# STT7 – Serine/threonine-protein kinase stt7, chloroplastic in Chlamydomonas reinhardtii

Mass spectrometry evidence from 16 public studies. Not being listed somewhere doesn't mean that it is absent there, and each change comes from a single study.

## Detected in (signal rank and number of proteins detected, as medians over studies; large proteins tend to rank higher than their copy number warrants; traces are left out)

- cultured cells [no. 1100 of 2700 (16 studies, middle half 820 to 1400)]

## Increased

- very low CO2 (24 h) vs high CO2, in wild type, in Chlamydomonas reinhardtii CC-4349 cells grown photoautotrophically: 2.2-fold (n=6)
- very low CO2 (24 h) vs high CO2, in CP12 deletion mutant, in Chlamydomonas reinhardtii CC-4349 cells grown photoautotrophically: 1.8-fold (n=6)

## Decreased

- high light for 24 h vs normal light, in Chlamydomonas reinhardtii cells grown photoautotrophically in TP medium (strains CC-124, CC-125 and CC-4375 IFT46::YFP): 1.6-fold (n=12)
- stt7 knockout vs wild type, in Chlamydomonas reinhardtii cells: quantified only in wild type (n=4)

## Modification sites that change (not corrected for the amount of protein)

- S533 phosphorylation (Q84V18): high light for 24 h vs normal light, in Chlamydomonas reinhardtii cells grown photoautotrophically in TP medium (strains CC-124, CC-125 and CC-4375 IFT46::YFP): 1.9-fold lower (n=12)
- T511 phosphorylation (Q84V18): PetD ΔN vs wild type, in Chlamydomonas reinhardtii cells: quantified only in PetD ΔN (n=4)
- T571 phosphorylation (Q84V18): PetD ΔN vs wild type, in Chlamydomonas reinhardtii cells: 5.2-fold lower (n=4)